Title: Padi6 knockout versus heterozygous mouse germinal vesicle oocytes

Germinal vesicle oocytes from mice lacking Padi6 were compared with oocytes from heterozygous mice. PADI6 is a core component of the cytoplasmic lattices, filament bundles made of subcortical maternal complex proteins that are proposed to store maternal proteins, and without it the lattices do not form. UHRF1, a partner of DNMT1 in maintaining DNA methylation, is one of the maternal proteins associated with these structures.

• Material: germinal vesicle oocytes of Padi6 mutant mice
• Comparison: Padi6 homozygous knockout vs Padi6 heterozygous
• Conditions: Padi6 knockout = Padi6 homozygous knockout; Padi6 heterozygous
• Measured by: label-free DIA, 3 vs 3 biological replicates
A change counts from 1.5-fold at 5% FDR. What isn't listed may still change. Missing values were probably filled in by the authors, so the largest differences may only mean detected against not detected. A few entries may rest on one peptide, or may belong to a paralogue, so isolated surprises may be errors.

Of 3873 proteins tested, 5 were higher and 19 lower in “Padi6 knockout” than in “Padi6 heterozygous”.

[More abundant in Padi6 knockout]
• Kdm1b (Lysine-specific histone demethylase 1B); 2.2×
• Dppa3 (Developmental pluripotency-associated protein 3); 1.7×
• Nle1 (Notchless protein homolog 1); 1.7×
• Smchd1 (Structural maintenance of chromosomes flexible hinge domain-containing protein 1); 1.7×
• Ddx5 (Probable ATP-dependent RNA helicase DDX5); 1.5×

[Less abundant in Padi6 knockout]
• Padi6 (Inactive protein-arginine deiminase type-6); 110×
• Uhrf1 (E3 ubiquitin-protein ligase UHRF1); 8.9×
• Ccdc25 (Coiled-coil domain-containing protein 25); 4.5×
• Ube2d3 (Ubiquitin-conjugating enzyme E2 D3); 3×
• Tubb2b (Tubulin beta-2B chain); 2.9×
• Rps6ka3 (Ribosomal protein S6 kinase alpha-3); 2.3×
• Tubb3 (Tubulin beta-3 chain); 2.2×
• Tuba1a (Tubulin alpha-1A chain); 2.2×
• Tubb6 (Tubulin beta-6 chain); 2.1×
• Tubb4b (Tubulin beta-4B chain); 2×
• Tubb2a (Tubulin beta-2A chain); 2×
• Tuba4a (Tubulin alpha-4A chain); 2×
• Q9CYI0 (Protein Njmu-R1); 1.9×
• Tubb5 (Tubulin beta-5 chain); 1.8×
• Tuba3a (Tubulin alpha-3 chain); 1.6×
• Nlrp14 (NACHT, LRR and PYD domains-containing protein 14); 1.5×
• Kdm2b (Lysine-specific demethylase 2B); 1.5×
• Myg1 (MYG1 exonuclease); 1.5×
• Natd1 (Protein NATD1); 1.5×

Besides Padi6 itself, Uhrf1 falls sharply, and a broad set of alpha- and beta-tubulins fall by about 1.6- to 2.9-fold, suggesting that these proteins depend on the lattices to accumulate. A few chromatin-related proteins, including Kdm1b, Dppa3 and Smchd1, are modestly higher. Controls are heterozygous oocytes, not wild type.